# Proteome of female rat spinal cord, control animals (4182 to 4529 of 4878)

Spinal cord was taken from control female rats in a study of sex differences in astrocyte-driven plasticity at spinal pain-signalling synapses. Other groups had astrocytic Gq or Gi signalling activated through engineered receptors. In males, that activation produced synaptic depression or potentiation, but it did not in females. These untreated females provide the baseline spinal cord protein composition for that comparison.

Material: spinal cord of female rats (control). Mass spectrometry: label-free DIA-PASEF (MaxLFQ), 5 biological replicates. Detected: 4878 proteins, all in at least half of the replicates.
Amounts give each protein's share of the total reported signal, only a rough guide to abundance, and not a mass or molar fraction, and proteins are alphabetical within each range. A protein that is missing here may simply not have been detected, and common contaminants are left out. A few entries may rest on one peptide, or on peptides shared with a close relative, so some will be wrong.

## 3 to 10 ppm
gene	protein
Aatf	Protein AATF
Abca17/Abca3	ATP-binding cassette sub-family A member 17
Abcb11	Bile salt export pump
Abhd17c	Alpha/beta hydrolase domain-containing protein 17C
Acvr2a/Acvr2b	Activin receptor type-2A
Ajap1	Adherens junction-associated protein 1
Ak6	Adenylate kinase isoenzyme 6
Ambp	Protein AMBP
Ankzf1	tRNA endonuclease ANKZF1
Ap5m1	AP-5 complex subunit mu-1
Apaf1	Apoptotic protease-activating factor 1
Aptx	Aprataxin
Arf2	ADP-ribosylation factor 2
Arhgap24	Rho GTPase-activating protein 24
Arhgap39	Rho GTPase-activating protein 39
Arhgef25	Rho guanine nucleotide exchange factor 25
Arl6ip6	ADP-ribosylation factor-like protein 6-interacting protein 6
Atf2	Cyclic AMP-dependent transcription factor ATF-2
Atn1	Atrophin-1
Atp7b	Copper-transporting ATPase 2
Atxn3	Ataxin-3
Axin1	Axin-1
B4galt4	Beta-1,4-galactosyltransferase 4
Bcl10	B-cell lymphoma/leukemia 10
Bcl2	Apoptosis regulator Bcl-2
Bet1l	BET1-like protein
Bgn	Biglycan
Bin3	Bridging integrator 3
Bloc1s1	Biogenesis of lysosome-related organelles complex 1 subunit 1
Bmal1	Basic helix-loop-helix ARNT-like protein 1
Brd2	Bromodomain-containing protein 2
Bysl	Bystin
C1galt1	Glycoprotein-N-acetylgalactosamine 3-beta-galactosyltransferase 1
C1galt1c1	C1GALT1-specific chaperone 1
C5ar1	C5a anaphylatoxin chemotactic receptor 1
Cabp1	Calcium-binding protein 1
Cacna1g	Voltage-dependent T-type calcium channel subunit alpha-1G
Cacna1h	Voltage-dependent T-type calcium channel subunit alpha-1H
Camk1g	Calcium/calmodulin-dependent protein kinase type 1G
Card9	Caspase recruitment domain-containing protein 9
Carnmt1	Carnosine N-methyltransferase
Casp8	Caspase-8
Ccdc134	Coiled-coil domain-containing protein 134
Ccdc174	Coiled-coil domain-containing protein 174
Ccdc32	Coiled-coil domain-containing protein 32
Ccdc86	Coiled-coil domain-containing protein 86
Cck	Cholecystokinin
Ccnh	Cyclin-H
Cd14	Monocyte differentiation antigen CD14
Cd4	T-cell surface glycoprotein CD4
Cdk2	Cyclin-dependent kinase 2
Cdk4	Cyclin-dependent kinase 4
Cdk7	Cyclin-dependent kinase 7
Celsr3	Cadherin EGF LAG seven-pass G-type receptor 3
Cfap298	Cilia- and flagella-associated protein 298
Cgrrf1	Cell growth regulator with RING finger domain protein 1
Chchd4	Mitochondrial intermembrane space import and assembly protein 40
Chrm1	Muscarinic acetylcholine receptor M1
Chrna3	Neuronal acetylcholine receptor subunit alpha-3
Chrnb2	Neuronal acetylcholine receptor subunit beta-2
Clasrp	CLK4-associating serine/arginine rich protein
Clec2d11	C-type lectin domain family 2 member D11
Clock	Circadian locomoter output cycles protein kaput
Cluap1	Clusterin-associated protein 1
Cnih2	Protein cornichon homolog 2
Cnksr3	Connector enhancer of kinase suppressor of ras 3
Cntn5	Contactin-5
Coq10b	Coenzyme Q-binding protein COQ10 homolog B, mitochondrial
Coq4	Ubiquinone biosynthesis protein COQ4 homolog, mitochondrial
Crtc2	CREB-regulated transcription coactivator 2
Cry1/Cry2	Cryptochrome-1
Ctdspl2	CTD small phosphatase-like protein 2
Ctu1	Cytoplasmic tRNA 2-thiolation protein 1
Cx3cr1	CX3C chemokine receptor 1
Cyb5r4	Cytochrome b5 reductase 4
Cybrd1	Plasma membrane ascorbate-dependent reductase CYBRD1
Cyp27a1	Sterol 26-hydroxylase, mitochondrial
Cyp2j3	Cytochrome P450 2J3
CYP2J4/Cyp2j3	Cytochrome P450 2J4
Dalrd3	DALR anticodon-binding domain-containing protein 3
Dap	Death-associated protein 1
Dbndd1	Dysbindin domain-containing protein 1
Dcbld2	Discoidin, CUB and LCCL domain-containing protein 2
Dchs1	Protocadherin-16
Dcn	Decorin
Depdc7	DEP domain-containing protein 7
Desi1	Desumoylating isopeptidase 1
Dhx40	Probable ATP-dependent RNA helicase DHX40
Dis3l	DIS3-like exonuclease 1
Dixdc1	Dixin
Dmgdh	Dimethylglycine dehydrogenase, mitochondrial
Dnase2	Deoxyribonuclease-2-alpha
Dnttip1	Deoxynucleotidyltransferase terminal-interacting protein 1
Dohh	Deoxyhypusine hydroxylase
Dpys	Dihydropyrimidinase
Epha5	Ephrin type-A receptor 5
Epha7	Ephrin type-A receptor 7
F13a1	Coagulation factor XIII A chain
Fam133b	Protein FAM133B
Fbxo25	F-box only protein 25
Fbxo9	F-box only protein 9
Fbxw8	F-box/WD repeat-containing protein 8
Fcer1g	High affinity immunoglobulin epsilon receptor subunit gamma
Fgf2	Fibroblast growth factor 2
Flt1	Vascular endothelial growth factor receptor 1
Fndc10	Fibronectin type III domain-containing protein 10
Fndc5	Fibronectin type III domain-containing protein 5
Fut9	4-galactosyl-N-acetylglucosaminide 3-alpha-L-fucosyltransferase 9
Galr1	Galanin receptor type 1
Gch1	GTP cyclohydrolase 1
Ggcx	Vitamin K-dependent gamma-carboxylase
Gimap8	GTPase IMAP family member 8
Gkap1	G kinase-anchoring protein 1
Glmp	Glycosylated lysosomal membrane protein
Glt8d1	Glycosyltransferase 8 domain-containing protein 1
Gmfg	Glia maturation factor gamma
Gon4l	GON-4-like protein
Gpalpp1	GPALPP motifs-containing protein 1
Gpc3	Glypican-3
Gpn2	GPN-loop GTPase 2
Gpr108	Protein GPR108
Gpr176	Probable G-protein coupled receptor 176
Gprasp3	G protein-coupled receptor associated sorting protein 3
Gpx2	Glutathione peroxidase 2
Gramd2b	GRAM domain-containing protein 2B
Grik5	Glutamate receptor ionotropic, kainate 5
Gsg1l	Germ cell-specific gene 1-like protein
Gskip	GSK3B-interacting protein
Gtdc1	tRNA-queuosine alpha-mannosyltransferase
Gtpbp8	GTP-binding protein 8
Gucy1b2/Gucy2c/Gucy2d/…	Guanylate cyclase soluble subunit beta-2
Hat1	Histone acetyltransferase type B catalytic subunit
Heatr6	HEAT repeat-containing protein 6
Hmces	Abasic site processing protein HMCES
Hpdl	4-hydroxyphenylpyruvate dioxygenase-like protein
Hspb6	Heat shock protein beta-6
Htr1a	5-hydroxytryptamine receptor 1A
Ica1l	Islet cell autoantigen 1-like protein
Icmt	Protein-S-isoprenylcysteine O-methyltransferase
Idnk	Probable gluconokinase
Ift172	Intraflagellar transport protein 172 homolog
Ift56	Intraflagellar transport protein 56
Ift70a2/Ift70b	Intraflagellar transport protein 70A2
Ift80	Intraflagellar transport protein 80 homolog
Il18	Interleukin-18
Il1rapl1	Interleukin-1 receptor accessory protein-like 1
Ing3	Inhibitor of growth protein 3
Ino80c	INO80 complex subunit C
Ints12	Integrator complex subunit 12
Ints14	Integrator complex subunit 14
Iqcd	Dynein regulatory complex protein 10
Itpkc	Inositol-trisphosphate 3-kinase C
Jund	Transcription factor JunD
Kat5	Histone acetyltransferase KAT5
Kcnj5/Kcnj6	G protein-activated inward rectifier potassium channel 4
Kcnq3	Potassium voltage-gated channel subfamily KQT member 3
Kdelr1/Kdelr2	ER lumen protein-retaining receptor 1
Klhl20	Kelch-like protein 20
Klhl36	Kelch-like protein 36
Klhl7	Kelch-like protein 7
Ldah	Lipid droplet-associated hydrolase
Leprot	Leptin receptor gene-related protein
Letm2	LETM1 domain-containing protein LETM2, mitochondrial
Lhx1/Lhx5	LIM/homeobox protein Lhx1
Lig1	DNA ligase 1
Lrrc14	Leucine-rich repeat-containing protein 14
Lrrtm3	Leucine-rich repeat transmembrane neuronal protein 3
Lsr	Lipolysis-stimulated lipoprotein receptor
Lyrm7	Complex III assembly factor LYRM7
Lzts1	Leucine zipper putative tumor suppressor 1
Maf1	Repressor of RNA polymerase III transcription MAF1 homolog
Map3k11	Mitogen-activated protein kinase kinase kinase 11
Marf1	Meiosis regulator and mRNA stability factor 1
Masp1	Mannan-binding lectin serine protease 1
Max	Protein max
Mcrip1	Mapk-regulated corepressor-interacting protein 1
Mdga1	MAM domain-containing glycosylphosphatidylinositol anchor protein 1
Mea1	Male-enhanced antigen 1
Med22	Mediator of RNA polymerase II transcription subunit 22
Men1	Menin
Mettl18	Histidine protein methyltransferase 1 homolog
Mgat1	Alpha-1,3-mannosyl-glycoprotein 2-beta-N-acetylglucosaminyltransferase
Mgat5	Alpha-1,6-mannosylglycoprotein 6-beta-N-acetylglucosaminyltransferase A
Mgmt	Methylated-DNA--protein-cysteine methyltransferase
Micu2	Calcium uptake protein 2, mitochondrial
Mknk1	MAP kinase-interacting serine/threonine-protein kinase 1
Mllt11	Protein AF1q
Mpz	Myelin protein P0
Myl9	Myosin regulatory light polypeptide 9
Myo1a	Unconventional myosin-Ia
Naf1	H/ACA ribonucleoprotein complex non-core subunit NAF1
Nat1	Arylamine N-acetyltransferase 1
Nbn	Nibrin
Nbr1	Next to BRCA1 gene 1 protein
Ncf2	Neutrophil cytosol factor 2
Ndst1	Bifunctional heparan sulfate N-deacetylase/N-sulfotransferase 1
Nek6	Serine/threonine-protein kinase Nek6
Nes	Nestin
Nfkbia	NF-kappa-B inhibitor alpha
Nfya	Nuclear transcription factor Y subunit alpha
Nfyb	Nuclear transcription factor Y subunit beta
Nifk	MKI67 FHA domain-interacting nucleolar phosphoprotein
Nmnat2	Nicotinamide/nicotinic acid mononucleotide adenylyltransferase 2
Noc4l	Nucleolar complex protein 4 homolog
Npr1	Atrial natriuretic peptide receptor 1
Nrbf2	Nuclear receptor-binding factor 2
Nrgn	Neurogranin
Nsa2	Ribosome biogenesis protein NSA2 homolog
Oas1a	2'-5'-oligoadenylate synthase 1A
Olig1	Oligodendrocyte transcription factor 1
Orc4	Origin recognition complex subunit 4
P2rx4	P2X purinoceptor 4
P3h1	Prolyl 3-hydroxylase 1
Pbld	Phenazine biosynthesis-like domain-containing protein
Pcdh3	Protocadherin-3
Pcnx1	Pecanex-like protein 1
Pdgfra	Platelet-derived growth factor receptor alpha
Pdgfrb	Platelet-derived growth factor receptor beta
Pdlim3	PDZ and LIM domain protein 3
Pex2	Peroxisome biogenesis factor 2
Phax	Phosphorylated adapter RNA export protein
Phf20l1	PHD finger protein 20-like protein 1
Pi4k2b	Phosphatidylinositol 4-kinase type 2-beta
Piezo1	Piezo-type mechanosensitive ion channel component 1
Pigl	N-acetylglucosaminyl-phosphatidylinositol de-N-acetylase
Pip5k1b	Phosphatidylinositol 4-phosphate 5-kinase type-1 beta
Plcg2	1-phosphatidylinositol 4,5-bisphosphate phosphodiesterase gamma-2
Pnoc	Prepronociceptin
Podxl	Podocalyxin
Pole3	DNA polymerase epsilon subunit 3
Pon1	Serum paraoxonase/arylesterase 1
Pop4	Ribonuclease P protein subunit p29
Prag1	Inactive tyrosine-protein kinase PRAG1
Psen2	Presenilin-2
Psmd10	26S proteasome non-ATPase regulatory subunit 10
Ptgs1	Prostaglandin G/H synthase 1
Pum3	Pumilio homolog 3
Pwwp3a	PWWP domain-containing DNA repair factor 3A
Rab3il1	Guanine nucleotide exchange factor for Rab-3A
Rai14	Ankycorbin
Rb1	Retinoblastoma-associated protein
Rbmx2	RNA-binding motif protein, X-linked 2
Rcn3	Reticulocalbin-3
Rgs8	Regulator of G-protein signaling 8
Rhbdd1	Rhomboid-related protein 4
Rims4	Regulating synaptic membrane exocytosis protein 4
Rlc-a	Myosin regulatory light chain RLC-A
Rnaseh2b	Ribonuclease H2 subunit B
Rnf10	E3 ubiquitin-protein ligase RNF10
Rnf112	RING finger protein 112
Rnf157	E3 ubiquitin ligase Rnf157
Rnf5	E3 ubiquitin-protein ligase RNF5
Rnpc3	RNA-binding region-containing protein 3
Rpp40	Ribonuclease P protein subunit p40
Scn10a/Scn11a/Scn5a/…	Sodium channel protein type 10 subunit alpha
Sdad1	Protein SDA1 homolog
Sdc2	Syndecan-2
Sdhaf1	Succinate dehydrogenase assembly factor 1, mitochondrial
Sdhaf2	Succinate dehydrogenase assembly factor 2, mitochondrial
Sema5a	Semaphorin-5A
Sema6b	Semaphorin-6B
Serping1	Plasma protease C1 inhibitor
Setd6	N-lysine methyltransferase SETD6
Sgce	Epsilon-sarcoglycan
Sgf29	SAGA-associated factor 29
Sgk3	Serine/threonine-protein kinase Sgk3
Sike1	Suppressor of IKBKE 1
Skap2	Src kinase-associated phosphoprotein 2
Slc11a2	Natural resistance-associated macrophage protein 2
Slc18a3	Vesicular acetylcholine transporter
Slc25a21	Mitochondrial 2-oxodicarboxylate carrier
Slc25a30	Kidney mitochondrial carrier protein 1
Slc2a5	Solute carrier family 2, facilitated glucose transporter member 5
Slc2a8	Solute carrier family 2, facilitated glucose transporter member 8
Slc35a3	UDP-N-acetylglucosamine transporter
Slc38a7	Sodium-coupled neutral amino acid transporter 7
Slc5a11	Sodium/myo-inositol cotransporter 2
Slc7a6	Y+L amino acid transporter 2
Slco1a3/Slco1a4	Solute carrier organic anion transporter family member 1A3
Slco1a4	Solute carrier organic anion transporter family member 1A4
Slco2b1	Solute carrier organic anion transporter family member 2B1
Slit2	Slit homolog 2 protein
Smarcad1	SWI/SNF-related matrix-associated actin-dependent regulator of chromatin subfamily A containing DEAD/H box 1
Smpdl3a	Cyclic GMP-AMP phosphodiesterase SMPDL3A
Sp110	Sp110 nuclear body protein
Spp1	Osteopontin
Ssbp3	Single-stranded DNA-binding protein 3
Ssh3	Protein phosphatase Slingshot homolog 3
St3gal2	CMP-N-acetylneuraminate-beta-galactosamide-alpha-2,3-sialyltransferase 2
St3gal3	CMP-N-acetylneuraminate-beta-1,4-galactoside alpha-2,3-sialyltransferase
St3gal6	Type 2 lactosamine alpha-2,3-sialyltransferase
Sting1	Stimulator of interferon genes protein
Stx3	Syntaxin-3
Sugct	Succinyl-CoA:glutarate CoA-transferase
Syk	Tyrosine-protein kinase SYK
Szrd1	SUZ RNA-binding domain-containing
Tab2	TGF-beta-activated kinase 1 and MAP3K7-binding protein 2
Tada1	Transcriptional adapter 1
Taf9b	Transcription initiation factor TFIID subunit 9B
Tcp11l2	T-complex protein 11-like protein 2
Tdp1	Tyrosyl-DNA phosphodiesterase 1
Tgfb1i1	Transforming growth factor beta-1-induced transcript 1 protein
Tgfb2	Transforming growth factor beta-2 proprotein
Tgs1	Trimethylguanosine synthase
Th	Tyrosine 3-monooxygenase
Thap4	Peroxynitrite isomerase THAP4
Timm10b	Mitochondrial import inner membrane translocase subunit Tim10 B
Tm2d2	TM2 domain-containing protein 2
Tm7sf3	Transmembrane 7 superfamily member 3
Tmco5a	Transmembrane and coiled-coil domain-containing protein 5A
Tmed1	Transmembrane emp24 domain-containing protein 1
Tmeff1	Tomoregulin-1
Tmem176a	Transmembrane protein 176A
Tmem59l	Transmembrane protein 59-like
Tor2a	
Tor3a	Torsin-3A
Tox2	TOX high mobility group box family member 2
Tox4	TOX high mobility group box family member 4
Trhde	Thyrotropin-releasing hormone-degrading ectoenzyme
Trim26	Tripartite motif-containing protein 26
Trim44	Tripartite motif-containing protein 44
Trmt10a	tRNA methyltransferase 10 homolog A
Trpa1	Transient receptor potential cation channel subfamily A member 1
Tsga10	Testis-specific gene 10 protein
Uba52	Ubiquitin-ribosomal protein eL40 fusion protein
Ubap1	Ubiquitin-associated protein 1
Ube2w	Ubiquitin-conjugating enzyme E2 W
Ubxn2a	UBX domain-containing protein 2A
Ubxn2b	UBX domain-containing protein 2B
Ugdh	UDP-glucose 6-dehydrogenase
Ugt1a7	UDP-glucuronosyltransferase 1A7
Uhmk1	Serine/threonine-protein kinase Kist
Usp16	Ubiquitin carboxyl-terminal hydrolase 16
Uxt	Protein UXT
Vkorc1	Vitamin K epoxide reductase complex subunit 1
Vopp1	WW domain binding protein VOPP1
Wipf1	WAS/WASL-interacting protein family member 1
Xk	Endoplasmic reticulum membrane adapter protein XK
Xkr7	XK-related protein 7
Yipf1	Protein YIPF1
Yipf6	Protein YIPF6
Yod1	Ubiquitin thioesterase OTU1
Yy2	Transcription factor YY2
Zdhhc7	Palmitoyltransferase ZDHHC7
Zgpat	Zinc finger CCCH-type with G patch domain-containing protein
Znf24	Zinc finger protein 24
Znf384	Zinc finger protein 384
Znf385d	Zinc finger protein 385D